FAT3 (Protocadherin Fat 3) in Homo sapiens

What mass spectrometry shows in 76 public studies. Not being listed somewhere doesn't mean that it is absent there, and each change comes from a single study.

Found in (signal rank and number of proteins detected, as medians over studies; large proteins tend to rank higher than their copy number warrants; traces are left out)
* OE19 cells  #73 of 3200 (1 study)
* IMR-90 cells  #300 of 8500 (1 study)
* olfactory bulb  #170 of 2700 (1 study)
* LPS141 cells  #280 of 6600 (1 study)
* high-grade glioma  #250 of 3500 (2 studies, 240 to 250)
* iPSC-derived neural cells  #470 of 8300 (1 study)
* colon goblet cells  #540 of 6800 (1 study)
* transplanted colon organoids  #550 of 6700 (1 study)
* NCI-H2030 cells  #560 of 6200 (1 study)
* colon organoids  #760 of 7500 (1 study)
* nasal secretions  #350 of 1400 (1 study)
* pancreatic tumor stroma  #600 of 1900 (1 study)
* iPSC-derived astrocytes  #1200 of 6900 (3 studies, 790 to 1400)
* blastocyst  #1100 of 5800 (1 study)
* 2-cell embryo  #1300 of 6100 (1 study)
* germinal vesicle oocytes  #1400 of 6000 (1 study)
* pancreatic tumor epithelium  #1000 of 3200 (1 study)
* lentoid bodies  #1800 of 8700 (1 study)
* prefrontal cortex  #1500 of 4900 (2 studies, 850 to 2100)
* exocrine pancreas  #1800 of 6700 (1 study)
* U251 cells  #1700 of 5400 (1 study)
* colon mucosa  #1600 of 4200 (1 study)
* hippocampus  #1100 of 1800 (1 study)
* WaGa cells (Homo sapiens with Merkel cell polyomavirus)  #1700 of 4000 (1 study)
* induced neurons  #2500 of 7600 (3 studies, 1200 to 3000)
* MKL-1 cells (Homo sapiens with Merkel cell polyomavirus)  #1800 of 3900 (1 study)
* cortical organoids  #2400 of 5500 (2 studies)
* colon submucosa/wall  #1800 of 3000 (1 study)
* brain organoids (Homo sapiens with Oropouche virus)  #2700 of 5200 (1 study)
* iPSC-derived neurons  #3400 of 7500 (2 studies, 3100 to 3700)
* iPSC-derived cortical neurons  #3000 of 5500 (2 studies, 2500 to 3500)
* SCC13 cells  #2800 of 4400 (1 study)
* embryoid bodies  #4000 of 9000 (1 study)
* AML cells  #3400 of 6000 (1 study)
* induced pluripotent stem cells  #3900 of 7800 (3 studies, 3900 to 4800)
* foreskin fibroblasts  #4200 of 9000 (1 study)
* Jurkat cells  #3900 of 7500 (1 study)
* iPSC-derived dopaminergic neurons  #4200 of 8800 (1 study)
* cerebral organoids  #4000 of 7500 (3 studies, 2900 to 4400)
* fibroblasts (Homo sapiens with Human betaherpesvirus 5)  #3800 of 6900 (1 study)
* embryonic stem cells  #4500 of 9000 (3 studies, 4400 to 4500)
* WM239A cells  #4100 of 7200 (1 study)
* brain  #3500 of 5100 (1 study)
* stem cell-derived cerebral organoids  #3800 of 5600 (1 study)
* bone marrow plasma cells  #3900 of 5900 (1 study)
* fibroblasts  #4300 of 6800 (1 study)
* SaOS-2 cells  #4400 of 7000 (1 study)
* neural stem cells  #4900 of 8400 (2 studies, 4300 to 5400)
* pancreatic islets  #4500 of 6900 (1 study)
* SH-SY5Y cells  #5300 of 9000 (2 studies, 5000 to 5500)
* iPSC-derived midbrain progenitor cells  #4500 of 6700 (1 study)
* iPSC-derived astrocytes (Homo sapiens with JC polyomavirus)  #4800 of 7600 (1 study)
* LM2 cells  #4800 of 7400 (1 study)
* white matter  #4700 of 6900 (1 study)
* Mast97 cells  #5500 of 8700 (1 study)
* A431 cells  #5300 of 7900 (1 study)
* KCNR cells  #5900 of 8700 (1 study)

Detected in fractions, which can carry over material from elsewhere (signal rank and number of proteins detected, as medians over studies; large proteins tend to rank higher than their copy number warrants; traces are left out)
* cerebral organoids, extracellular vesicles  #140 of 1300 (1 study)
* AGS cells, extracellular vesicles  #200 of 1400 (1 study)
* iPSC-derived astrocytes, culture medium  #330 of 3100 (1 study)
* angular gyrus, sarkosyl-insoluble fraction  #510 of 7500 (1 study)
* ASC52telo cells, extracellular vesicles  #440 of 3700 (1 study)
* iPSC-derived astrocytes, extracellular vesicles  #720 of 2700 (1 study)

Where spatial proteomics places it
* nucleus (UniProt gives membrane)  NCI-H1975 cells, NCI-H2009 cells
* plasma membrane  iNeurons

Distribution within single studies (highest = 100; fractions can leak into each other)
* Jurkat cells 100, A431 cells 54, K562 cells 35, NCI-H2030 cells 34

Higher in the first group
* human ASC/TERT1 adipose-derived mesenchymal stem cells carrying an empty vector; osteogenic induction for 14 days vs growth medium (day 0), mock control cells: quantified only in mock day 14 (n=3)
* primary human brain astrocytes cultured from healthy cortical tissue; HIV-1 and SARS-CoV-2 co-infection vs mock: 1.3x (n=3)
* 10-week cortical organoids differentiated from human induced pluripotent stem cells vs human induced pluripotent stem cells (UCLiOO017-A-1 line); cortical organoids (IDMA medium) vs undifferentiated iPSCs: 2.4x (n=3)
* 10-week cortical organoids differentiated from human induced pluripotent stem cells vs human induced pluripotent stem cells (UCLiOO017-A-1 line); cortical organoids (BrainPhys medium) vs undifferentiated iPSCs: 2.3x (n=3)
* human neural stem cells differentiated in culture for 14 days vs human neural stem cells in culture; 14 days of differentiation (PBS) vs undifferentiated: 2x (n=3)
* human hiPSC-derived Ngn2-induced neurons vs human hiPSCs; Ngn2-induced neurons (18 days) vs hiPSCs: 2.2x (n=2)
* H9 human embryonic stem cells differentiating into induced neurons by NGN2 induction; day 10 vs day 0 of neuronal differentiation: 1.8x (n=2)
* H9 human embryonic stem cells differentiating into induced neurons by NGN2 induction; day 12 vs day 0 of neuronal differentiation: 2.3x (n=2)
* human iPSC-derived cells carrying doxycycline-inducible NGN2, cultured feeder-free; day 7 of neuronal induction vs undifferentiated iPSCs: 4.1x (n=3)
* human iPSC-derived cells carrying doxycycline-inducible NGN2, cultured feeder-free; day 14 of neuronal induction vs undifferentiated iPSCs: 5.8x (n=3)
* human KOLF2.1J iPSCs differentiated into neurons in culture; day 7 of neuronal differentiation vs undifferentiated iPSCs: 4.4x (n=5)
* human KOLF2.1J iPSCs differentiated into neurons in culture; day 10 of neuronal differentiation vs undifferentiated iPSCs: 5.4x (n=5)
* human KOLF2.1J iPSCs differentiated into neurons in culture; day 14 of neuronal differentiation vs undifferentiated iPSCs: 6.1x (n=5)
* human KOLF2.1J iPSCs differentiated into neurons in culture; day 21 of neuronal differentiation vs undifferentiated iPSCs: 4.8x (n=5)
* human KOLF2.1J iPSCs differentiated into neurons in culture; day 28 of neuronal differentiation vs undifferentiated iPSCs: 2.6x (n=5)
* human NGN3-inducible iPSC-derived neurons (NGN3m line) differentiated in culture; day 5 vs day 0 of doxycycline-induced NGN3 differentiation: 3.7x (n=3)
* human NGN3-inducible iPSC-derived neurons (NGN3m line) differentiated in culture; day 5 vs day 3 of doxycycline-induced NGN3 differentiation: quantified only in Day 5 (n=3)
* laser-microdissected cells from formalin-fixed prostate tissue of a patient with signet ring cell carcinoma; signet ring carcinoma cells vs non-cancerous epithelial cells: 1.7x (n=3)
* human ReNcell neural stem cells differentiated into neurons; day 3 vs day 0 of neuronal induction, 2D culture: 2.8x (n=2)
* human ReNcell neural stem cells differentiated into neurons; day 8 vs day 0 of neuronal induction, 2D culture: 2.4x (n=2)
* human ReNcell neural stem cells differentiated into neurons; day 18 vs day 0 of neuronal induction, 2D culture: 2.7x (n=2)
* human ReNcell neural stem cells differentiated into neurons; day 3 vs day 0 of neuronal induction, 3D culture: 2.4x (n=2); this study has 2 more such comparisons
* intact dorsal forebrain-enriched telencephalic organoids grown from human H9 embryonic stem cells; day 90 vs day 60: 1.4x (n=3)

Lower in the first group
* human HEK293 wild-type cells; hypoxia (1% O2, 1 week) vs normoxia (21% O2): quantified only in Normoxia (n=3)
* proliferative early-passage human IMR90 lung fibroblasts; Inflachromene (5 days) vs untreated: quantified only in untreated (n=3)
* H9 human embryonic stem cells differentiating into induced neurons by NGN2 induction; day 1 vs day 0 of neuronal differentiation: 2.6x (n=2)
* H9 human embryonic stem cells differentiating into induced neurons by NGN2 induction; day 2 vs day 0 of neuronal differentiation: 1.8x (n=2)
* small extracellular vesicles from the supernatant of human iPSC-derived astrocytes; JC polyomavirus infection (day 21) vs mock infection: 1.7x (n=4)
* human MDA-MB-231 breast cancer cells; palbociclib (7 days) vs DMSO, in serum-containing medium: 2.6x (n=2)
* human MDA-MB-231 breast cancer cells; palbociclib (7 days) vs DMSO, serum-free medium for the last 24 h: 2.7x (n=3)
* serum-free culture medium of human MDA-MB-231 breast cancer cells; palbociclib (7 days) vs DMSO: 2x (n=3)
* monocyte-derived myeloid cells from healthy human blood donors; CAF-induced MDSC vs immature dendritic cells: 1.9x (n=3)
* human WaGa Merkel cell carcinoma cells; TA shRNA knockdown vs no knockdown, both with doxycycline for 9 days: quantified only in control (n=3)

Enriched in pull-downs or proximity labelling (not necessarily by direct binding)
* anti-FLAG pull-downs from human 293FT cells; FLAG-SPSB1 pull-down vs empty vector pull-down: quantified only in SPSB1 bait (n=4)
* human cerebrospinal fluid peptides in the flow-through of mixed-mode anion exchange glycopeptide enrichment; nanoparticle set B enrichment vs no nanoparticles: quantified only in Nanoparticle B (n=2)
* cell surface of human 293T cells; biotinylated glycoproteins vs non-biotinylated background, parental cells: 230x (n=4)
* cell surface of human 293T cells; biotinylated glycoproteins vs non-biotinylated background, TECPR2 mutant cells: 290x (n=4)
* streptavidin pull-downs of biotinylated proteins from human HEK293 T-REx cells expressing miniTurboID-V5; PRICKLE3 miniTurboID vs miniTurboID alone: quantified only in PRICKLE3 bait (n=5)
* streptavidin pull-downs from patient-derived glioblastoma culture U3017MG; endocytosed biotinylated capture vs control capture, hypoxia: 11x (n=3)

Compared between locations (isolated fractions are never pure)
* Homo sapiens; ductal organoids vs exocrine tissue: quantified only in Ductal organoids (n=2)
* Homo sapiens; islets vs exocrine tissue, non-pregnant: 3.6x lower (n=6)
* Homo sapiens; stroma vs tumor epithelium: 2.3x higher (n=15)

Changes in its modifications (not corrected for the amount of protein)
* T4264 phosphorylation (Q8TDW7): human pluripotent stem cells differentiating into cerebral organoids; 8 days vs 0 min of differentiation: 1.8x higher (n=4)